== Homo sapiens Ras-related protein Rab-42 (RAB42) ==

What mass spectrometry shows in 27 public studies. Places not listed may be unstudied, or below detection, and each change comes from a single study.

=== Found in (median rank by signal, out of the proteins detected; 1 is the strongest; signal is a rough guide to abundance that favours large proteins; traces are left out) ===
- microglia | no. 2200 of 7200 (1 study)
- monocyte-derived macrophages | no. 2200 of 5700 (4 studies, 1300 to 4000)
- iPSC-derived microglia | no. 1800 of 3100 (3 studies, 1100 to 2800)
- iPSC-derived macrophages | no. 2700 of 5300 (3 studies, 1800 to 4500)
- VL-17A cells | no. 3800 of 6100 (1 study)
- SW480 cells | no. 4600 of 7700 (4 studies, 4000 to 4900)
- HepG2 cells | no. 4600 of 7700 (4 studies, 3300 to 6300)
- OV231 cells | no. 4500 of 7200 (1 study)

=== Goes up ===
- human C3A hepatocellular carcinoma cells; 3D culture vs 2D culture: 2.3× (n=3)
- human Calu-3 lung adenocarcinoma cells; ancestral SARS-CoV-2 (3 days) vs UV-inactivated ancestral virus: 1.5× (n=3)
- human Calu-3 lung adenocarcinoma cells; ancestral SARS-CoV-2 (3 days) vs not infected: 1.4× (n=3)
- human Calu-3 lung adenocarcinoma cells; alpha variant SARS-CoV-2 (3 days) vs not infected: 1.4× (n=3)
- normal human dermal fibroblasts cultured in vitro; conversion into adipocyte-like cells vs non-converted fibroblasts: quantified only in Adipocyte-like (n=6)
- human HepG2 cells; DFX (iron chelator) treatment vs untreated: 1.5× (n=3)

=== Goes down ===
- human iPSC-derived cells carrying doxycycline-inducible NGN2, cultured feeder-free; day 7 of neuronal induction vs undifferentiated iPSCs: quantified only in iPSC (n=3)
- human iPSC-derived cells carrying doxycycline-inducible NGN2, cultured feeder-free; day 14 of neuronal induction vs undifferentiated iPSCs: quantified only in iPSC (n=3)
- lung tissue of non-small cell lung cancer patients; lung tumor vs normal tumor-adjacent tissue: 1.9× (n=25)
- in vitro polarized macrophages derived from blood monocytes of healthy donors; M1 polarization (LPS + IFN-gamma) vs M2 polarization (IL-4 + IL-13): 16× (n=3)